== ube2v1 (Ubiquitin-conjugating enzyme E2 variant 1), Danio rerio ==

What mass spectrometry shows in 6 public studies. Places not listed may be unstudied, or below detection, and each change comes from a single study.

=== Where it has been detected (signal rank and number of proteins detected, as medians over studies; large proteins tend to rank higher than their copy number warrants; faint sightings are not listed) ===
embryo	rank 310 of 1500 (1 study)
larval trunk	rank 620 of 5700 (1 study)
ventricle	rank 700 of 5000 (1 study)
atrium	rank 730 of 5300 (1 study)
PAC2 cells	rank 820 of 6400 (1 study)
liver	rank 2000 of 5200 (1 study)
sperm	rank 2300 of 4700 (1 study)